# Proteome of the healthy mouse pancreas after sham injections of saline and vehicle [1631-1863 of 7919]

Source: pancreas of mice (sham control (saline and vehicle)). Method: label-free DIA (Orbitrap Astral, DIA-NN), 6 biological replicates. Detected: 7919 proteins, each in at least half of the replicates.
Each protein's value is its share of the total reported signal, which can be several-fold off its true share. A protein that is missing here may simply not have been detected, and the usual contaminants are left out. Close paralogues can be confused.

Tbc1d23 (TBC1 domain family member 23): 41 ppm; Upf1 (Regulator of nonsense transcripts 1): 41 ppm; Hp1bp3 (Heterochromatin protein 1-binding protein 3): 41 ppm; Napg (Gamma-soluble NSF attachment protein): 41 ppm; Ttyh1 (Protein tweety homolog 1): 41 ppm; Tcea3 (Transcription elongation factor A protein 3): 41 ppm; Ube2i (SUMO-conjugating enzyme UBC9): 41 ppm; Gabarapl2 (Gamma-aminobutyric acid receptor-associated protein-like 2): 40 ppm; Sh3bgrl3 (SH3 domain-binding glutamic acid-rich-like protein 3): 40 ppm; Irak4 (Interleukin-1 receptor-associated kinase 4): 40 ppm; Apoe (Apolipoprotein E): 40 ppm; Ppie (Peptidyl-prolyl cis-trans isomerase E): 40 ppm; Mpi (Mannose-6-phosphate isomerase): 40 ppm; Tmem205 (Transmembrane protein 205): 40 ppm; Mmgt1 (ER membrane protein complex subunit 5): 40 ppm; Timm50 (Mitochondrial import inner membrane translocase subunit TIM50): 40 ppm; Adss2 (Adenylosuccinate synthetase isozyme 2): 40 ppm; Snrpa (U1 small nuclear ribonucleoprotein A): 40 ppm; Bin1 (Myc box-dependent-interacting protein 1): 40 ppm; Chgb (Secretogranin-1): 40 ppm, seen in 5 of 6; Ssrp1 (FACT complex subunit SSRP1): 40 ppm; Ppat (Amidophosphoribosyltransferase): 40 ppm; Nop2 (28S rRNA (cytosine-C(5))-methyltransferase): 40 ppm; Numa1 (Nuclear mitotic apparatus protein 1): 40 ppm; Blvra (Biliverdin reductase A): 40 ppm; Nfatc2 (Nuclear factor of activated T-cells, cytoplasmic 2): 40 ppm; Ilf2 (Interleukin enhancer-binding factor 2): 40 ppm; Apex1 (DNA repair nuclease/redox regulator APEX1): 40 ppm; Nt5c (5'(3')-deoxyribonucleotidase, cytosolic type): 40 ppm; Arfgef3 (Brefeldin A-inhibited guanine nucleotide-exchange protein 3): 40 ppm.
Coq9 (Ubiquinone biosynthesis protein COQ9, mitochondrial): 40 ppm; Eppk1 (Epiplakin): 40 ppm; Dkc1 (H/ACA ribonucleoprotein complex subunit DKC1): 40 ppm; Rps6ka3 (Ribosomal protein S6 kinase alpha-3): 39 ppm; Pfdn2 (Prefoldin subunit 2): 39 ppm; Gnai1 (Guanine nucleotide-binding protein G(i) subunit alpha-1): 39 ppm; Rabl6 (Rab-like protein 6): 39 ppm; Selenos (Selenoprotein S): 39 ppm; Gmfb (Glia maturation factor beta): 39 ppm; Abcf2 (ATP-binding cassette sub-family F member 2): 39 ppm; Psip1 (PC4 and SFRS1-interacting protein): 39 ppm; Prmt1 (Protein arginine N-methyltransferase 1): 39 ppm; Mtatp8 (ATP synthase F(0) complex subunit 8): 39 ppm; Reps2 (RalBP1-associated Eps domain-containing protein 2): 39 ppm; Fam114a2 (Protein FAM114A2): 39 ppm; Adrm1 (Proteasomal ubiquitin receptor ADRM1): 39 ppm; Baiap2l1 (BAR/IMD domain-containing adapter protein 2-like 1): 39 ppm; Urah (5-hydroxyisourate hydrolase): 38 ppm; Des (Desmin): 38 ppm; Krt7 (Keratin, type II cytoskeletal 7): 38 ppm; Kdelr1 (ER lumen protein-retaining receptor 1): 38 ppm; Cat (Catalase): 38 ppm; Vps4b (Vacuolar protein sorting-associated protein 4B): 38 ppm; Golph3 (Golgi phosphoprotein 3): 38 ppm; Chordc1 (Cysteine and histidine-rich domain-containing protein 1): 38 ppm; Ctbp2 (C-terminal-binding protein 2): 38 ppm; Csad (Cysteine sulfinic acid decarboxylase): 38 ppm; Tppp3 (Tubulin polymerization-promoting protein family member 3): 38 ppm; RO60 (RNA-binding protein Ro60): 38 ppm; Sbds (Ribosome maturation protein SBDS): 38 ppm.
Ifitm3 (Interferon-induced transmembrane protein 3): 38 ppm; Ptgr3 (Prostaglandin reductase-3): 38 ppm; G3bp2 (Ras GTPase-activating protein-binding protein 2): 38 ppm; Cbr4 (3-oxoacyl-[acyl-carrier-protein] reductase): 38 ppm; Arfip1 (Arfaptin-1): 38 ppm; Adprh (ADP-ribosylhydrolase ARH1): 38 ppm; Scarb2 (Lysosome membrane protein 2): 38 ppm; Ogn (Mimecan): 38 ppm; Amy1 (Alpha-amylase 1): 38 ppm; Reg3d (Reg III delta): 37 ppm; Snx12 (Sorting nexin-12): 37 ppm; Yipf6 (Protein YIPF6): 37 ppm; Diaph1 (Protein diaphanous homolog 1): 37 ppm; Erh (Enhancer of rudimentary homolog): 37 ppm; Mvb12a (Multivesicular body subunit 12A): 37 ppm; Usp9x (Ubiquitin carboxyl-terminal hydrolase 9X): 37 ppm; Capn1 (Calpain-1 catalytic subunit): 37 ppm; Vmp1 (Vacuole membrane protein 1): 37 ppm; Akr1c19 (Aldo-keto reductase family 1, member C19): 37 ppm; Ostf1 (Osteoclast-stimulating factor 1): 37 ppm; Mlycd (Malonyl-CoA decarboxylase, mitochondrial): 37 ppm; Mgat2 (Alpha-1,6-mannosyl-glycoprotein 2-beta-N-acetylglucosaminyltransferase): 37 ppm; Fxr1 (RNA-binding protein FXR1): 37 ppm; A1cf (APOBEC1 complementation factor): 37 ppm; Thrap3 (Thyroid hormone receptor-associated protein 3): 37 ppm; Hspa2 (Heat shock-related 70 kDa protein 2): 37 ppm; Lrrc47 (Leucine-rich repeat-containing protein 47): 37 ppm; Eif4g3 (Eukaryotic translation initiation factor 4 gamma 3): 37 ppm; Hacd2 (Very-long-chain (3R)-3-hydroxyacyl-CoA dehydratase 2): 37 ppm; Cpox (Oxygen-dependent coproporphyrinogen-III oxidase, mitochondrial): 37 ppm.
Hsd17b11 (Estradiol 17-beta-dehydrogenase 11): 37 ppm; Rusf1 (RUS family member 1): 37 ppm; Stk25 (Serine/threonine-protein kinase 25): 37 ppm; Mapk1 (Mitogen-activated protein kinase 1): 37 ppm; Rala (Ras-related protein Ral-A): 37 ppm; Bpnt2 (Golgi-resident adenosine 3',5'-bisphosphate 3'-phosphatase): 37 ppm; Abcf3 (ATP-binding cassette sub-family F member 3): 37 ppm; Arfip2 (Arfaptin-2): 37 ppm; Ndufb2 (NADH dehydrogenase [ubiquinone] 1 beta subcomplex subunit 2, mitochondrial): 37 ppm; Selenom (Selenoprotein M): 37 ppm; Skic3 (Superkiller complex protein 3): 36 ppm; Eloc (Elongin-C): 36 ppm; Gpatch8 (G patch domain-containing protein 8): 36 ppm; Setd3 (Actin-histidine N-methyltransferase): 36 ppm; Tcea1 (Transcription elongation factor A protein 1): 36 ppm; Pde4d (3',5'-cyclic-AMP phosphodiesterase 4D): 36 ppm; Ccdc25 (Coiled-coil domain-containing protein 25): 36 ppm; Sntb2 (Beta-2-syntrophin): 36 ppm; Ppp5c (Serine/threonine-protein phosphatase 5): 36 ppm; Ehd4 (EH domain-containing protein 4): 36 ppm; Tmem263 (Transmembrane protein 263): 36 ppm; Gosr1 (Golgi SNAP receptor complex member 1): 36 ppm; Ptms (Parathymosin): 36 ppm; Ap3d1 (AP-3 complex subunit delta-1): 36 ppm; Bckdk (Branched-chain alpha-ketoacid dehydrogenase kinase): 36 ppm; Ppl (Periplakin): 36 ppm; Mrps21 (Small ribosomal subunit protein bS21m): 36 ppm; Eif2s3y (Eukaryotic translation initiation factor 2 subunit 3, Y-linked): 36 ppm; Mob1b (MOB kinase activator 1B): 36 ppm; Ube2g1 (Ubiquitin-conjugating enzyme E2 G1): 36 ppm.
Dlg1 (Disks large homolog 1): 36 ppm; Ubxn4 (UBX domain-containing protein 4): 35 ppm; Ccpg1 (Cell cycle progression protein 1): 35 ppm; Rcc2 (Protein RCC2): 35 ppm; Aga (N(4)-(beta-N-acetylglucosaminyl)-L-asparaginase): 35 ppm; Pakap (PALM2-AKAP2 fusion protein): 35 ppm; Ggta1 (N-acetyllactosaminide alpha-1,3-galactosyltransferase): 35 ppm; Efl1 (Elongation factor-like GTPase 1): 35 ppm; Kif13b (Kinesin family member 13B): 35 ppm; Opa1 (Dynamin-like GTPase OPA1, mitochondrial): 35 ppm; Micos13 (MICOS complex subunit MIC13): 35 ppm; Skic2 (Superkiller complex protein 2): 35 ppm; Cops6 (COP9 signalosome complex subunit 6): 35 ppm; Lrpap1 (Alpha-2-macroglobulin receptor-associated protein): 35 ppm; Skic8 (Superkiller complex protein 8): 35 ppm; Lama4 (Laminin subunit alpha-4): 35 ppm; Chchd6 (MICOS complex subunit Mic25): 35 ppm; Fen1 (Flap endonuclease 1): 35 ppm; Copg2 (Coatomer subunit gamma-2): 35 ppm; Drg2 (Developmentally-regulated GTP-binding protein 2): 35 ppm; Ano1 (Anoctamin-1): 35 ppm; Lsm4 (U6 snRNA-associated Sm-like protein LSm4): 35 ppm; Stim1 (Stromal interaction molecule 1): 35 ppm; Metap1 (Methionine aminopeptidase 1): 35 ppm; Urod (Uroporphyrinogen decarboxylase): 35 ppm; Akap9 (A-kinase anchor protein 9): 35 ppm; Rras2 (Ras-related protein R-Ras2): 34 ppm; Tppp (Tubulin polymerization-promoting protein): 34 ppm; Abcb1a (ATP-dependent translocase ABCB1): 34 ppm; Prpsap1 (Phosphoribosyl pyrophosphate synthase-associated protein 1): 34 ppm.
Ctsc (Dipeptidyl peptidase 1): 34 ppm; Sephs1 (Selenide, water dikinase 1): 34 ppm; Timm44 (Mitochondrial import inner membrane translocase subunit TIM44): 34 ppm; Coa3 (Cytochrome c oxidase assembly factor 3 homolog, mitochondrial): 34 ppm; Ugp2 (UTP--glucose-1-phosphate uridylyltransferase): 34 ppm; Luc7l2 (Putative RNA-binding protein Luc7-like 2): 34 ppm; Q91WE4 (UPF0729 protein C18orf32 homolog): 34 ppm; Gne (Bifunctional UDP-N-acetylglucosamine 2-epimerase/N-acetylmannosamine kinase): 34 ppm; Vps26a (Vacuolar protein sorting-associated protein 26A): 34 ppm; Naa35 (N-alpha-acetyltransferase 35, NatC auxiliary subunit): 34 ppm; Ppp2r2a (Serine/threonine-protein phosphatase 2A 55 kDa regulatory subunit B alpha isoform): 34 ppm; Itga6 (Integrin alpha-6): 34 ppm; Lmf1 (Lipase maturation factor 1): 34 ppm; Rwdd4 (RWD domain-containing protein 4): 34 ppm; Aldh16a1 (Aldehyde dehydrogenase family 16 member A1): 34 ppm; Usp7 (Ubiquitin carboxyl-terminal hydrolase 7): 34 ppm; Chchd2 (Coiled-coil-helix-coiled-coil-helix domain-containing protein 2): 34 ppm; Chmp3 (Charged multivesicular body protein 3): 34 ppm; Gaa (Lysosomal alpha-glucosidase): 34 ppm; Rbm39 (RNA-binding protein 39): 34 ppm; Akr1c12 (Aldo-keto reductase a): 34 ppm; Prrc2b (Protein PRRC2B): 34 ppm; Pecr (Peroxisomal trans-2-enoyl-CoA reductase): 34 ppm; Lyn (Tyrosine-protein kinase Lyn): 34 ppm; Echdc1 (Ethylmalonyl-CoA decarboxylase): 34 ppm; Sltm (SAFB-like transcription modulator): 34 ppm; Snx30 (Sorting nexin-30): 34 ppm; Cgn (Cingulin): 34 ppm; Samhd1 (Deoxynucleoside triphosphate triphosphohydrolase SAMHD1): 33 ppm; Kgd4 (Alpha-ketoglutarate dehydrogenase component 4): 33 ppm.
Hsdl2 (Hydroxysteroid dehydrogenase-like protein 2): 33 ppm; Iqsec1 (IQ motif and SEC7 domain-containing protein 1): 33 ppm; Ldah (Lipid droplet-associated hydrolase): 33 ppm; Ccs (Copper chaperone for superoxide dismutase): 33 ppm; Sugt1 (Protein SGT1 homolog): 33 ppm; Mix23 (Protein MIX23): 33 ppm; Pdcd10 (Programmed cell death protein 10): 33 ppm; Atp6v1d (V-type proton ATPase subunit D): 33 ppm; Sri (Sorcin): 33 ppm; Nudt5 (ADP-sugar pyrophosphatase): 33 ppm; Asrgl1 (Isoaspartyl peptidase/L-asparaginase): 33 ppm; Dusp3 (Dual specificity protein phosphatase 3): 33 ppm; Srsf10 (Serine/arginine-rich splicing factor 10): 33 ppm; Dtymk (Thymidylate kinase): 33 ppm; Pdcd11 (Protein RRP5 homolog): 33 ppm; Kif2a (Kinesin-like protein KIF2A): 33 ppm; Mrpl47 (Large ribosomal subunit protein uL29m): 33 ppm; Erlec1 (Endoplasmic reticulum lectin 1): 33 ppm; Spint1 (Kunitz-type protease inhibitor 1): 33 ppm; Sirt2 (NAD-dependent protein deacetylase sirtuin-2): 33 ppm; Ist1 (IST1 homolog): 33 ppm; Sh3bgrl (Adapter Sh3bgrl): 33 ppm; Tns1 (Tensin-1): 33 ppm; Arfgap2 (ADP-ribosylation factor GTPase-activating protein 2): 33 ppm; Cald1 (Caldesmon 1): 33 ppm; Cybc1 (Cytochrome b-245 chaperone 1): 33 ppm; Cops5 (COP9 signalosome complex subunit 5): 33 ppm; C2cd2l (Phospholipid transfer protein C2CD2L): 33 ppm; Dnajc17 (DnaJ homolog subfamily C member 17): 33 ppm; Dync1li2 (Cytoplasmic dynein 1 light intermediate chain 2): 32 ppm.
Dnajc25 (DnaJ homolog subfamily C member 25): 32 ppm; Golt1b (Vesicle transport protein GOT1B): 32 ppm; Csnk2a1 (Casein kinase II subunit alpha): 32 ppm; Prrc2c (Protein PRRC2C): 32 ppm; Galnt2 (Polypeptide N-acetylgalactosaminyltransferase 2): 32 ppm; Ndufb1 (NADH dehydrogenase [ubiquinone] 1 beta subcomplex subunit 1): 32 ppm; Ngly1 (Peptide-N(4)-(N-acetyl-beta-glucosaminyl)asparagine amidase): 32 ppm; Rbm25 (RNA-binding protein 25): 32 ppm; Ptbp3 (Polypyrimidine tract-binding protein 3): 32 ppm; Tes (Testin): 32 ppm; Cwc22 (Pre-mRNA-splicing factor CWC22 homolog): 32 ppm; Myg1 (MYG1 exonuclease): 32 ppm; Smpdl3a (Cyclic GMP-AMP phosphodiesterase SMPDL3A): 32 ppm; Ube2r2 (Ubiquitin-conjugating enzyme E2 R2): 32 ppm; Vps26b (Vacuolar protein sorting-associated protein 26B): 32 ppm; Srsf5 (Serine/arginine-rich splicing factor 5): 32 ppm; Cp (Ceruloplasmin): 32 ppm; Lyrm4 (LYR motif-containing protein 4): 32 ppm; Rimoc1 (RAB7A-interacting MON1-CCZ1 complex subunit 1): 32 ppm; Myo5b (Unconventional myosin-Vb): 32 ppm; Atad2b (ATPase family, AAA domain containing 2B): 32 ppm; Vkorc1l1 (Vitamin K epoxide reductase complex subunit 1-like protein 1): 32 ppm; Csnk1a1 (Casein kinase I isoform alpha): 32 ppm.